== At5g61350 – Probable receptor-like protein kinase At5g61350 in Arabidopsis thaliana ==

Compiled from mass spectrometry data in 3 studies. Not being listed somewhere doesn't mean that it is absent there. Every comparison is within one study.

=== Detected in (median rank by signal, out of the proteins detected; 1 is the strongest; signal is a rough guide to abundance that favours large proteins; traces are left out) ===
root [#4500 of 7300 (2 studies, 3400 to 5500)]

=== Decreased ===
72 h white light vs 0 h (etiolated) [whole seedlings of Arabidopsis thaliana Col-0 grown 3 days in the dark]: 11-fold (n=3)
96 h white light vs 0 h (etiolated) [whole seedlings of Arabidopsis thaliana Col-0 grown 3 days in the dark]: 6-fold (n=3)